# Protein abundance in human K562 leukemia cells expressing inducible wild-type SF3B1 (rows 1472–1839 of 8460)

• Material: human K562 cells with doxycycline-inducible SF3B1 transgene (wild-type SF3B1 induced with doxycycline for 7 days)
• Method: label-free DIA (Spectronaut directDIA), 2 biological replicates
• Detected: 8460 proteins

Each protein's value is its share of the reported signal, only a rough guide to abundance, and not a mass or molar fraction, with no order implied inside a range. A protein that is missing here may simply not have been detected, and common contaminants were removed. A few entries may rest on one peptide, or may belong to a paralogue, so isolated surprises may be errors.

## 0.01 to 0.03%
• Alpha-1B-glycoprotein (A1BG)
• ATP-binding cassette sub-family F member 3 (ABCF3)
• Acetyl-CoA acetyltransferase, cytosolic (ACAT2)
• Acyl-CoA-binding domain-containing protein 6 (ACBD6)
• Actin-like protein 6A (ACTL6A)
• Beta-centractin (ACTR1B)
• Aminoacylase-1 (ACY1)
• Double-stranded RNA-specific adenosine deaminase (ADAR)
• Alpha-adducin (ADD1)
• Alkyldihydroxyacetonephosphate synthase, peroxisomal (AGPS)
• S-adenosylhomocysteine hydrolase-like protein 1 (AHCYL1)
• Adenylate kinase 4, mitochondrial (AK4)
• Adenylate kinase isoenzyme 6 (AK6)
• Aldo-keto reductase family 1 member C2 (AKR1C2)
• Ankyrin repeat and KH domain-containing protein 1 (ANKHD1)
• Annexin A4 (ANXA4)
• AP-1 complex subunit beta-1 (AP1B1)
• AP-2 complex subunit mu (AP2M1)
• AP-3 complex subunit sigma-1 (AP3S1)
• DNA dC->dU-editing enzyme APOBEC-3C (APOBEC3C)
• Apolipoprotein E (APOE)
• Apolipoprotein L4 (APOL4)
• ADP-ribosylation factor 5 (ARF5)
• ADP-ribosylation factor GTPase-activating protein 2 (ARFGAP2)
• Rho GTPase-activating protein 18 (ARHGAP18)
• Rho GTPase-activating protein 40 (ARHGAP40/HS3ST6/HS3ST3B1/…)
• Actin-related protein 2/3 complex subunit 2 (ARPC2)
• Actin-related protein 2/3 complex subunit 5 (ARPC5)
• Set1/Ash2 histone methyltransferase complex subunit ASH2 (ASH2L)
• Probable bifunctional dTTP/UTP pyrophosphatase/methyltransferase protein (ASMTL)
• Ubiquitin-like-conjugating enzyme ATG3 (ATG3)
• V-type proton ATPase subunit E 1 (ATP6V1E1)
• Tyrosine-protein kinase BAZ1B (BAZ1B)
• Pre-mRNA-splicing factor SPF27 (BCAS2)
• Baculoviral IAP repeat-containing protein 2 (BIRC2)
• Ribosome biogenesis protein BOP1 (BOP1)
• eIF5-mimic protein 2 (BZW1)
• Calcium-binding protein 39-like (CAB39L)
• VWFA and cache domain-containing protein 1 (CACHD1)
• Coiled-coil domain-containing protein 124 (CCDC124)
• Coiled-coil domain-containing protein 6 (CCDC6)
• CD2 antigen cytoplasmic tail-binding protein 2 (CD2BP2)
• Translation initiation factor eIF2 assembly protein (CDC123)
• Parafibromin (CDC73)
• Cyclin-dependent kinase 5 (CDK5)
• Cyclin-dependent kinase 9 (CDK9)
• CUGBP Elav-like family member 1 (CELF1)
• CUGBP Elav-like family member 2 (CELF2)
• Choline/ethanolaminephosphotransferase 1 (CEPT1)
• Chromatin assembly factor 1 subunit A (CHAF1A)
• Chromatin accessibility complex protein 1 (CHRAC1)
• Chromatin target of PRMT1 protein (CHTOP)
• Inhibitor of nuclear factor kappa-B kinase subunit alpha (CHUK)
• Probable cytosolic iron-sulfur protein assembly protein CIAO1 (CIAO1)
• Clustered mitochondria protein homolog (CLUH)
• N-acylneuraminate cytidylyltransferase (CMAS)
• COX assembly mitochondrial protein 2 homolog (CMC2)
• 2',3'-cyclic-nucleotide 3'-phosphodiesterase (CNP)
• Protein canopy homolog 2 (CNPY2)
• Cytochrome c oxidase assembly factor 6 homolog (COA6)
• COP9 signalosome complex subunit 4 (COPS4)
• COP9 signalosome complex subunit 5 (COPS5)
• Cleavage and polyadenylation specificity factor subunit 1 (CPSF1)
• Cleavage and polyadenylation specificity factor subunit 7 (CPSF7)
• Crooked neck-like protein 1 (CRNKL1)
• Tyrosine-protein kinase CSK (CSK)
• Casein kinase II subunit alpha (CSNK2A1)
• Cleavage stimulation factor subunit 3 (CSTF3)
• RNA polymerase-associated protein CTR9 homolog (CTR9)
• Small ribosomal subunit protein mS29 (DAP3)
• DDB1- and CUL4-associated factor 7 (DCAF7)
• L-xylulose reductase (DCXR)
• Probable ATP-dependent RNA helicase DDX47 (DDX47)
• Desmin (DES)
• Exosome complex exonuclease RRP44 (DIS3)
• DnaJ homolog subfamily C member 11 (DNAJC11)
• Protein Dr1 (DR1)
• Dynein light chain roadblock-type 1 (DYNLRB1)
• Transcription factor E2F4 (E2F4)
• EF-hand calcium-binding domain-containing protein 5 (EFCAB5)
• Translation initiation factor eIF2B subunit gamma (EIF2B3)
• Translation initiation factor eIF2B subunit delta (EIF2B4)
• Eukaryotic translation initiation factor 3 subunit D (EIF3D)
• Zinc phosphodiesterase ELAC protein 2 (ELAC2)
• Elongator complex protein 3 (ELP3)
• Echinoderm microtubule-associated protein-like 4 (EML4)
• Band 4.1-like protein 2 (EPB41L2)
• Epidermal growth factor receptor substrate 15-like 1 (EPS15L1)
• Protein FAM162A (FAM162A)
• Ferrochelatase, mitochondrial (FECH)
• FHF complex subunit HOOK-interacting protein 2B (FHIP2B)
• FH1/FH2 domain-containing protein 1 (FHOD1)
• Pre-mRNA 3'-end-processing factor FIP1 (FIP1L1)
• Protein flightless-1 homolog (FLII)
• Flotillin-2 (FLOT2)
• Forkhead box protein K1 (FOXK1)
• pre-rRNA 2'-O-ribose RNA methyltransferase FTSJ3 (FTSJ3)
• G antigen 5 (GAGE5/GAGE6)
• UDP-glucose 4-epimerase (GALE)
• N-acetylgalactosamine kinase (GALK2)
• Erythroid transcription factor (GATA1)
• Transcriptional repressor p66-alpha (GATAD2A)
• Transcriptional repressor p66-beta (GATAD2B)
• Glutamine--fructose-6-phosphate aminotransferase [isomerizing] 1 (GFPT1)
• Glutamine--fructose-6-phosphate aminotransferase [isomerizing] 2 (GFPT2)
• Gamma-glutamyl hydrolase (GGH)
• GMP reductase 2 (GMPR2)
• Guanine nucleotide-binding protein G(i) subunit alpha-3 (GNAI3)
• G-rich sequence factor 1 (GRSF1)
• Glycogen synthase kinase-3 beta (GSK3B)
• Holocytochrome c-type synthase (HCCS)
• Host cell factor 1 (HCFC1)
• 5'-deoxynucleotidase HDDC2 (HDDC2)
• Hepatocyte growth factor-regulated tyrosine kinase substrate (HGS)
• 3-hydroxyisobutyrate dehydrogenase, mitochondrial (HIBADH)
• 3-hydroxyisobutyryl-CoA hydrolase, mitochondrial (HIBCH)
• Hypermethylated in cancer 2 protein (HIC2)
• High mobility group protein B3 (HMGB3)
• Hydroxysteroid dehydrogenase-like protein 2 (HSDL2)
• Serine protease HTRA2, mitochondrial (HTRA2)
• Insulin-degrading enzyme (IDE)
• Inositol monophosphatase 1 (IMPA1)
• Inosine-5'-monophosphate dehydrogenase 1 (IMPDH1)
• Ras GTPase-activating-like protein IQGAP2 (IQGAP2)
• Ras GTPase-activating-like protein IQGAP3 (IQGAP3)
• Interferon regulatory factor 2-binding protein 1 (IRF2BP1)
• IST1 homolog (IST1)
• Inosine triphosphate pyrophosphatase (ITPA)
• Kinesin-like protein KIF11 (KIF11)
• Kinesin-like protein KIF2C (KIF2C)
• Kinesin-like protein KIFC1 (KIFC1)
• Kinetochore-associated protein 1 (KNTC1)
• Importin subunit alpha-6 (KPNA5)
• KRR1 small subunit processome component homolog (KRR1)
• Endoribonuclease LACTB2 (LACTB2)
• Glutathione S-transferase LANCL1 (LANCL1)
• Leucine--tRNA ligase, mitochondrial (LARS2)
• Ribosomal biogenesis protein LAS1L (LAS1L)
• Lymphocyte cytosolic protein 2 (LCP2)
• Lipoyl synthase, mitochondrial (LIAS)
• Protein lin-28 homolog B (LIN28B)
• Leucine-rich repeat-containing protein 40 (LRRC40)
• U6 snRNA-associated Sm-like protein LSm6 (LSM6)
• Lanosterol synthase (LSS)
• Cell growth-regulating nucleolar protein (LYAR)
• Mitotic spindle assembly checkpoint protein MAD2A (MAD2L1)
• Melanoma-associated antigen 1 (MAGEA1)
• Melanoma-associated antigen C1 (MAGEC1)
• Mesencephalic astrocyte-derived neurotrophic factor (MANF)
• Microtubule-associated protein 1B (MAP1B)
• Microtubule-associated protein 1S (MAP1S)
• Mitogen-activated protein kinase 14 (MAPK14)
• Myristoylated alanine-rich C-kinase substrate (MARCKS)
• Malignant T-cell-amplified sequence 1 (MCTS1)
• Microsomal glutathione S-transferase 1 (MGST1)
• Malectin (MLEC)
• Helicase MOV-10 (MOV10)
• Double-strand break repair protein MRE11 (MRE11)
• Large ribosomal subunit protein bL17m (MRPL17)
• Large ribosomal subunit protein bL21m (MRPL21)
• Large ribosomal subunit protein uL22m (MRPL22)
• Large ribosomal subunit protein mL38 (MRPL38)
• Large ribosomal subunit protein mL45 (MRPL45)
• Large ribosomal subunit protein uL29m (MRPL47)
• Small ribosomal subunit protein bS16m (MRPS16)
• Small ribosomal subunit protein mS40 (MRPS18B)
• Small ribosomal subunit protein uS2m (MRPS2)
• Small ribosomal subunit protein uS5m (MRPS5)
• mRNA turnover protein 4 homolog (MRTO4)
• ATP synthase F(0) complex subunit a (MT-ATP6)
• Mitochondrial carrier homolog 1 (MTCH1)
• Monofunctional C1-tetrahydrofolate synthase, mitochondrial (MTHFD1L)
• c-Myc-binding protein (MYCBP)
• N-alpha-acetyltransferase 10 (NAA10)
• Condensin complex subunit 1 (NCAPD2)
• Condensin complex subunit 2 (NCAPH)
• BOS complex subunit NCLN (NCLN)
• NADH dehydrogenase [ubiquinone] 1 alpha subcomplex subunit 10, mitochondrial (NDUFA10)
• NADH dehydrogenase [ubiquinone] 1 alpha subcomplex assembly factor 2 (NDUFAF2)
• NADH dehydrogenase [ubiquinone] 1 beta subcomplex subunit 4 (NDUFB4)
• NADH dehydrogenase [ubiquinone] 1 beta subcomplex subunit 8, mitochondrial (NDUFB8)
• NADH dehydrogenase [ubiquinone] 1 subunit C2 (NDUFC2)
• NADH dehydrogenase [ubiquinone] iron-sulfur protein 5 (NDUFS5)
• NADH dehydrogenase [ubiquinone] iron-sulfur protein 8, mitochondrial (NDUFS8)
• NFU1 iron-sulfur cluster scaffold homolog, mitochondrial (NFU1)
• Peptide-N(4)-(N-acetyl-beta-glucosaminyl)asparagine amidase (NGLY1)
• NHL repeat-containing protein 2 (NHLRC2)
• MKI67 FHA domain-interacting nucleolar phosphoprotein (NIFK)
• Deaminated glutathione amidase (NIT1)
• 60S ribosomal export protein NMD3 (NMD3)
• N-myc-interactor (NMI)
• NAD(P) transhydrogenase, mitochondrial (NNT)
• NAD(P)H dehydrogenase [quinone] 1 (NQO1)
• GTPase NRas (NRAS)
• Cancer-related nucleoside-triphosphatase (NTPCR)
• Cytosolic Fe-S cluster assembly factor NUBP1 (NUBP1)
• Cytosolic Fe-S cluster assembly factor NUBP2 (NUBP2)
• Diphosphoinositol polyphosphate phosphohydrolase 1 (NUDT3)
• Nuclear pore complex protein Nup107 (NUP107)
• Nuclear pore complex protein Nup133 (NUP133)
• Nucleoporin NUP35 (NUP35)
• Nucleoporin p54 (NUP54)
• tRNA N6-adenosine threonylcarbamoyltransferase (OSGEP)
• Prolyl 3-hydroxylase 1 (P3H1)
• Platelet-activating factor acetylhydrolase IB subunit alpha1 (PAFAH1B3)
• Poly(A)-specific ribonuclease PARN (PARN)
• Ethanolamine-phosphate cytidylyltransferase (PCYT2)
• 28 kDa heat- and acid-stable phosphoprotein (PDAP1)
• Protein RRP5 homolog (PDCD11)
• Programmed cell death protein 4 (PDCD4)
• Pyruvate dehydrogenase protein X component, mitochondrial (PDHX)
• Proline-, glutamic acid- and leucine-rich protein 1 (PELP1)
• ATP-dependent 6-phosphofructokinase, muscle type (PFKM)
• E3 SUMO-protein ligase PIAS4 (PIAS4)
• Phosphatidylinositol 5-phosphate 4-kinase type-2 alpha (PIP4K2A)
• Serine/threonine-protein kinase PLK1 (PLK1)
• Protein PML (PML)
• DNA polymerase delta catalytic subunit (POLD1)
• DNA-directed RNA polymerase I subunit RPA49 (POLR1E)
• DNA-directed RNA polymerase I subunit RPA34 (POLR1G)
• DNA-directed RNA polymerases I, II, and III subunit RPABC4 (POLR2K)
• Inorganic pyrophosphatase 2, mitochondrial (PPA2)
• Peptidyl-prolyl cis-trans isomerase E (PPIE)
• Peptidyl-prolyl cis-trans isomerase-like 4 (PPIL4)
• Inositol hexakisphosphate and diphosphoinositol-pentakisphosphate kinase 2 (PPIP5K2)
• Protein phosphatase 1F (PPM1F)
• Protein phosphatase 1 regulatory subunit 14B (PPP1R14B)
• Phostensin (PPP1R18)
• Nuclear inhibitor of protein phosphatase 1 (PPP1R8)
• Serine/threonine-protein phosphatase 2A 65 kDa regulatory subunit A beta isoform (PPP2R1B)
• Protein phosphatase 3 catalytic subunit alpha (PPP3CA)
• Serine/threonine-protein phosphatase 4 regulatory subunit 1 (PPP4R1)
• Serine/threonine-protein phosphatase 5 (PPP5C)
• Serine/threonine-protein phosphatase 6 regulatory subunit 3 (PPP6R3)
• PRAME family member 33 (PRAMEF33)
• 5'-AMP-activated protein kinase subunit gamma-1 (PRKAG1)
• cAMP-dependent protein kinase type I-alpha regulatory subunit (PRKAR1A)
• Interferon-inducible double-stranded RNA-dependent protein kinase activator A (PRKRA)
• Pre-mRNA-splicing factor 38A (PRPF38A)
• Ribose-phosphate pyrophosphokinase 3 (PRPS1L1)
• Phosphoribosyl pyrophosphate synthase-associated protein 2 (PRPSAP2)
• PC4 and SFRS1-interacting protein (PSIP1)
• 26S proteasome non-ATPase regulatory subunit 9 (PSMD9)
• Phosphoserine phosphatase (PSPH)
• Small ribosomal subunit protein mS39 (PTCD3)
• Putative peptidyl-tRNA hydrolase PTRHD1 (PTRHD1)
• Pseudouridylate synthase 7 homolog (PUS7)
• Periodic tryptophan protein 1 homolog (PWP1)
• Ras-related protein Rab-11B (RAB11B)
• Ras-related protein Rab-14 (RAB14)
• DNA repair protein RAD50 (RAD50)
• mRNA export factor RAE1 (RAE1)
• RNA-binding protein 15 (RBM15)
• Splicing factor 45 (RBM17)
• RNA-binding protein 26 (RBM26)
• RNA-binding protein 28 (RBM28)
• RNA-binding protein 42 (RBM42)
• CapZ-interacting protein (RCSD1)
• Protein RER1 (RER1)
• GTP-binding protein Rheb (RHEB)
• Mitochondrial Rho GTPase 2 (RHOT2)
• Serine/threonine-protein kinase RIO1 (RIOK1)
• mRNA cap guanine-N(7) methyltransferase (RNMT)
• Replication protein A 32 kDa subunit (RPA2)
• Small ribosomal subunit protein uS14 (RPS29)
• Ribosomal protein S6 kinase alpha-3 (RPS6KA3)
• Ras-related protein R-Ras (RRAS)
• Ribonucleoside-diphosphate reductase large subunit (RRM1)
• Ribosomal RNA processing protein 1 homolog A (RRP1)
• RRP15-like protein (RRP15)
• Reticulon-3 (RTN3)
• RNA transcription, translation and transport factor protein (RTRAF)
• Protein S100-A13 (S100A13)
• Sorting and assembly machinery component 50 homolog (SAMM50)
• SAP30-binding protein (SAP30BP)
• U4/U6.U5 tri-snRNP-associated protein 1 (SART1)
• Secretory carrier-associated membrane protein 3 (SCAMP3)
• Protein transport protein Sec24D (SEC24D)
• Nucleoporin SEH1 (SEH1L)
• Serpin B8 (SERPINB8)
• Adapter SH3BGRL (SH3BGRL)
• Signal-induced proliferation-associated protein 1 (SIPA1)
• Superkiller complex protein 8 (SKIC8)
• Mitochondrial dicarboxylate carrier (SLC25A10)
• Mitochondrial 2-oxodicarboxylate carrier (SLC25A21)
• Mitochondrial glutamate carrier 1 (SLC25A22)
• Long-chain fatty acid transport protein 2 (SLC27A2)
• High affinity cationic amino acid transporter 1 (SLC7A1)
• SWI/SNF-related matrix-associated actin-dependent regulator of chromatin subfamily B member 1 (SMARCB1)
• SWI/SNF complex subunit SMARCC1 (SMARCC1)
• Structural maintenance of chromosomes protein 2 (SMC2)
• Structural maintenance of chromosomes protein 3 (SMC3)
• Synaptosomal-associated protein 23 (SNAP23)
• U1 small nuclear ribonucleoprotein C (SNRPC)
• Sorting nexin-2 (SNX2)
• Sorting nexin-5 (SNX5)
• C-Jun-amino-terminal kinase-interacting protein 4 (SPAG9)
• Signal peptidase complex subunit 1 (SPCS1)
• Signal peptidase complex subunit 2 (SPCS2)
• Leukosialin (SPN)
• Serine palmitoyltransferase 1 (SPTLC1)
• Sequestosome-1 (SQSTM1)
• Signal recognition particle receptor subunit alpha (SRPRA)
• Signal recognition particle receptor subunit beta (SRPRB)
• Serine/arginine repetitive matrix protein 1 (SRRM1)
• RNA polymerase II subunit A C-terminal domain phosphatase SSU72 (SSU72)
• Signal transducer and activator of transcription 5A (STAT5A)
• Double-stranded RNA-binding protein Staufen homolog 1 (STAU1)
• Serine/threonine-protein kinase 26 (STK26)
• Syntaxin-binding protein 2 (STXBP2)
• Syntaxin-binding protein 3 (STXBP3)
• Inactive C-alpha-formylglycine-generating enzyme 2 (SUMF2)
• ATP-dependent RNA helicase SUPV3L1, mitochondrial (SUPV3L1)
• Surfeit locus protein 6 (SURF6)
• Synaptogyrin-2 (SYNGR2)
• Synaptojanin-1 (SYNJ1)
• Synaptophysin-like protein 1 (SYPL1)
• TGF-beta-activated kinase 1 and MAP3K7-binding protein 1 (TAB1)
• Deoxyribonuclease TATDN1 (TATDN1)
• TBC1 domain family member 15 (TBC1D15)
• Tubulin-specific chaperone C (TBCC)
• Transducin beta-like protein 2 (TBL2)
• Transducin beta-like protein 3 (TBL3)
• Very-long-chain enoyl-CoA reductase (TECR)
• THO complex subunit 2 (THOC2)
• Thimet oligopeptidase (THOP1)
• THUMP domain-containing protein 1 (THUMPD1)
• Calcium load-activated calcium channel (TMCO1)
• Transmembrane emp24 domain-containing protein 10 (TMED10)
• Transmembrane emp24 domain-containing protein 9 (TMED9)
• Transmembrane protein 70, mitochondrial (TMEM70)
• Mitochondrial import receptor subunit TOM20 homolog (TOMM20)
• Mitochondrial import receptor subunit TOM7 homolog (TOMM7)
• Mitochondrial import receptor subunit TOM70 (TOMM70)
• DNA topoisomerase 3-alpha (TOP3A)
• Targeting protein for Xklp2 (TPX2)
• Trafficking protein particle complex subunit 3 (TRAPPC3)
• Tetratricopeptide repeat protein 4 (TTC4)
• Tubulin gamma-1 chain (TUBG1)
• Ubiquitin-like modifier-activating enzyme 6 (UBA6)
• Ubiquitin-conjugating enzyme E2 E3 (UBE2E3)
• Ubiquitin-like protein 5 (UBL5)
• UBX domain-containing protein 7 (UBXN7)
• Protein unc-45 homolog A (UNC45A)
• Cytochrome b-c1 complex subunit 9 (UQCR10)
• Ubiquitin carboxyl-terminal hydrolase 7 (USP7)
• Ubiquitin carboxyl-terminal hydrolase 9X (USP9X)
• U3 small nucleolar RNA-associated protein 14 homolog A (UTP14A)
• U3 small nucleolar RNA-associated protein 15 homolog (UTP15)
• Vitamin K epoxide reductase complex subunit 1 (VKORC1)
• Vacuolar protein sorting-associated protein 4B (VPS4B)
• Actin-binding protein WASF2 (WASF2)
• WW domain-binding protein 2 (WBP2)
• WD repeat-containing protein 43 (WDR43)
• WD repeat-containing protein 75 (WDR75)
• WD repeat-containing protein 82 (WDR82)
• ATPase WRNIP1 (WRNIP1)
• DNA repair protein complementing XP-C cells (XPC)
• Tyrosine--tRNA ligase, mitochondrial (YARS2)
• Y-box-binding protein 3 (YBX3)
• Tyrosine-protein kinase Yes (YES1)
• Synaptobrevin homolog YKT6 (YKT6)
• Threonylcarbamoyl-AMP synthase (YRDC)
• Zinc finger CCCH domain-containing protein 11A (ZC3H11A)
• Zinc finger CCHC domain-containing protein 8 (ZCCHC8)
• Zinc finger RNA-binding protein (ZFR)
• Zinc finger protein 644 (ZNF644)
• Zinc finger protein ZPR1 (ZPR1)